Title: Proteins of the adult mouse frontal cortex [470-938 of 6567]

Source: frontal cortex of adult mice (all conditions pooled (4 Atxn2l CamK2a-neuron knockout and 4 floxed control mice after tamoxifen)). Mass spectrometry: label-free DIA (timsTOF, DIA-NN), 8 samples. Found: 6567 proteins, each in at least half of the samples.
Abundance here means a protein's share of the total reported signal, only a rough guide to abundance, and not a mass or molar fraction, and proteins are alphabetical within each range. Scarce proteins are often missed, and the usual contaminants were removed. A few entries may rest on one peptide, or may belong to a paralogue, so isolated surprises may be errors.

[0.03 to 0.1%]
  AAK1
  AARS1
  ACADL
  ACAT1
  ACLY
  ACP1
  ACTR3
  AFG3L2
  AK1
  ALDH1L1
  ALDH2
  ALDH5A1
  ANKS1B
  AP1B1
  AP2A2
  AP3B2
  APOE
  ARL8B
  ASS1
  ATP5PO
  ATP8A1
  BDH1
  BRK1
  C12orf57
  C2CD2L
  CADM3
  CALB2
  CASK
  CBR1
  CBX3
  CCT4
  CCT5
  CCT6A
  CD9
  CFL2
  CHCHD4
  CHORDC1
  CHTOP
  CLASP2
  COPS2
  COPS3
  CORO1B
  CPLX1
  CRYZL1
  CSPG5
  CTNNA2
  CTNNB1
  CYC1
  DCTN1
  DDB1
  DDX1
  DIRAS2
  DLG2
  DLG3
  DNAJA1
  DNAJA2
  DPP6
  DYNC1LI1
  EEF1G
  EIF4H
  ELAVL1
  EPB41L2
  EPDR1
  ETFB
  FABP3
  FARSA
  FH
  FHL1
  FIS1
  FSCN1
  FUS
  G3BP2
  GABARAPL2
  GDAP1L1
  GDI2
  GIT1
  GLO1
  GMFB
  GNAI2
  GNAL
  GNAZ
  GNB4
  GNB5
  GNG12
  GNG4
  GPHN
  GRIA2
  GRM3
  GSTM3
  HAGH
  HDHD2
  HIBADH
  HMGB1
  HNRNPM
  HNRNPR
  HPCAL4
  HSPH1
  IDH1
  IDH2
  IMPACT
  IPO5
  ISCU
  ITPA
  KCNAB2
  KCTD12
  KCTD16
  KHDRBS1
  KIF21A
  LAP3
  LASP1
  LGALSL
  LGI1
  LIN7A
  LINGO1
  LMNA
  LMNB1
  MACROH2A1
  MAOB
  MAPK3
  MICAL3
  MPC2
  MPI
  MPP2
  MTCH2
  NCAM2
  NCAN
  NCS1
  NDRG1
  NDRG4
  NDUFA6
  NDUFB9
  NECAP1
  NGEF
  NNT
  NPEPPS
  NPM1
  NPTN
  NTRK2
  OGDHL
  OLA1
  OLFM1
  P4HB
  PA2G4
  PACS1
  PAFAH1B2
  PAK1
  PARK7
  PC
  PCBP2
  PCDH1
  PDAP1
  PDE1B
  PDHX
  PEA15
  PFKP
  PGM1
  PGRMC1
  PHACTR1
  PI4KA
  PICALM
  PIP4K2B
  PIP5K1C
  PITPNA
  PLAA
  PLEC
  PLS3
  PPA1
  PPIB
  PPM1H
  PPP1CA
  PPP1CB
  PPP1R7
  PPP1R9B
  PRKCB
  PRKCE
  PSAP
  PSAT1
  PSMA4
  PSMA6
  PSMB6
  PSMC2
  PSMC5
  PSMD1
  PSMD6
  PTPN11
  PYCR3
  RAB10
  RAB18
  RAB1A
  RAB6A
  RAB6B
  RABEP1
  RACK1
  RASAL3
  REEP1
  REEP5
  RPL10A
  RPL11
  RPL12
  RPL18
  RPL18A
  RPL22
  RPL27
  RPL30
  RPL35A
  RPL7
  RPN1
  RPS11
  RPS15A
  RPS16
  RPS18
  RPS27
  RPS29
  RPS7
  RTCB
  RTN1
  SEPTIN2
  SEPTIN8
  SEPTIN9
  SFPQ
  SLC25A4
  SLC6A17
  SND1
  SRCIN1
  SRSF1
  SRSF5
  STK39
  STMN1
  STOML2
  STRAP
  SYNPO
  TALDO1
  TOM1L2
  TPT1
  TUBB6
  TXNL1
  UBE2N
  UGP2
  USP14
  VAMP2
  VARS1
  VCAN
  VCL
  VIM
  VPS29
  VPS35
  WARS1
  WDR7
  ZC2HC1A

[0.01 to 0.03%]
  ACTN2
  ACTR1A
  ACTR3B
  ADAM22
  ADCY5
  ADGRL1
  ADH5
  AGK
  AHSA1
  ALDH1B1
  ANK3
  ANP32B
  ANXA7
  AP3D1
  APP
  ARHGAP1
  ARPC1A
  ARPP21
  ARRB1
  ATL1
  AUH
  BASP1
  BPHL
  BTBD17
  CACNG8
  CALB1
  CAMK1D
  CAMK4
  CAPRIN1
  CCDC50
  CDH13
  CELF2
  CENPV
  CHRM1
  CNTNAP2
  COPS4
  COPS5
  CPE
  CSNK2B
  CTBP1
  CYB5R3
  CYRIA
  DBNL
  DCLK2
  DCTN3
  DCTN4
  DDX39B
  DDX3X
  DECR1
  DENR
  DHX9
  DLGAP1
  DNM3
  DPYSL3
  DPYSL5
  DTD1
  DTNA
  EIF2S1
  EML5
  ENSA
  EPS15L1
  EZR
  FBXL16
  FKBP4
  FLOT1
  FLOT2
  GABARAPL1
  GAD1
  GAS7
  GDA
  GGT7
  GLTP
  GNAS
  GPRIN1
  GRIN1
  GRIN2B
  GRIPAP1
  GSN
  H1-5
  HDGF
  HGS
  HMGCS1
  HNRNPC
  HNRNPF
  HNRNPLL
  HP1BP3
  HSPA2
  HSPA4L
  HSPE1
  HYOU1
  INPP1
  IQSEC1
  IQSEC2
  KCNA2
  KHDRBS3
  KHSRP
  KIF5C
  KLC1
  LANCL2
  LETM1
  LGI3
  LRP1
  LUC7L2
  MAP1LC3A
  MAP2K4
  MAPK10
  MARK2
  MAT2A
  MRAS
  MRPL16
  MYEF2
  MYH9
  MYO18A
  NAA50
  NDUFS6
  NDUFS8
  NFU1
  NHERF1
  NPTX1
  NSFL1C
  OPCML
  OXR1
  PCLO
  PDCD6IP
  PDE1A
  PFDN6
  PFKL
  PHPT1
  PITPNB
  PPFIA3
  PPM1A
  PPP1CC
  PPP1R1B
  PPP1R9A
  PPP2R5D
  PPP3CB
  PPP6R2
  PRRT3
  PSIP1
  PSMA2
  PSMB1
  PSMB2
  PSMB7
  PSMC3
  PSMC4
  PSMC6
  PSMD11
  PSMD12
  PSMD2
  PSME1
  PTK2B
  PTPA
  PTPRZ1
  RAB35
  RAB5A
  RAB5B
  RAB5C
  RANBP1
  RANGAP1
  RAP1A
  RAP1GAP
  RAP2B
  RASAL1
  RBM14
  RCN2
  RIMS1
  RNF214
  RPL13
  RPL24
  RPL37A
  RPL4
  RPL8
  RPS25
  RPS27A
  RPS5
  RUFY3
  SAFB
  SAMM50
  SCAMP1
  SCN2A
  SGIP1
  SGTA
  SH3BGRL3
  SHANK3
  SLC4A10
  SLC4A4
  SNRPC
  SNRPD2
  SNU13
  SNX6
  SOD1
  STAM
  STX6
  SUB1
  SYT2
  TCP1
  TFG
  THEM4
  TIMM10
  TLN2
  TMOD1
  TMX4
  TPD52
  TPP2
  TRIM2
  TRIM28
  TRIM9
  TST
  TTC7B
  U2AF2
  UBA3
  UBE2I
  UBE2M
  UBR4
  UCHL3
  USP24
  USP38
  USP5
  YARS1
  YKT6